## pgk Phosphoglycerate kinase, Clostridioides difficile

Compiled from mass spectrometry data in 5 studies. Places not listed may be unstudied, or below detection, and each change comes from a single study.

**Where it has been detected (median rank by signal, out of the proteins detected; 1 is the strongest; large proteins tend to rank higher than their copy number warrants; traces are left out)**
cultured cells (Clostridioides difficile with Agathobacter rectalis)	no. 34 of 1700 (1 study)
cultured cells	no. 84 of 1600 (3 studies, 76 to 110)
spores	no. 220 of 1100 (1 study)

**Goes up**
co-culture with Agathobacter rectalis vs mono-culture — Clostridioides difficile 630 grown anaerobically in mGAM medium — 2.9-fold (n=4)

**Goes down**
spores vs vegetative cells — spores of Clostridioides difficile 630 vs vegetative cells of Clostridioides difficile 630 grown in culture — 4-fold (n=3)